**Cupriavidus metallidurans tctC (Periplasmic tricarboxylate binding receptor (TctC))**

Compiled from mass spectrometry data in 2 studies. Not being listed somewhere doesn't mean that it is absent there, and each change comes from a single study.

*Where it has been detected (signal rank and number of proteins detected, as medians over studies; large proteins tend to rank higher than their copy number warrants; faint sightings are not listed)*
cultured cells: #630 of 1900 (2 studies, 150 to 1100)

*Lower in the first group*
copper (5 h) vs untreated — Cupriavidus metallidurans CH34 cells in mineral water — 2.3-fold (n=3)
copper (24 h) vs untreated — Cupriavidus metallidurans CH34 cells in mineral water — 3.1-fold (n=3)
copper ions (2 days) vs untreated — Cupriavidus metallidurans CH34 cells in mineral water — 4-fold (n=3)
copper ions (3 days) vs untreated — Cupriavidus metallidurans CH34 cells in mineral water — 2.1-fold (n=3)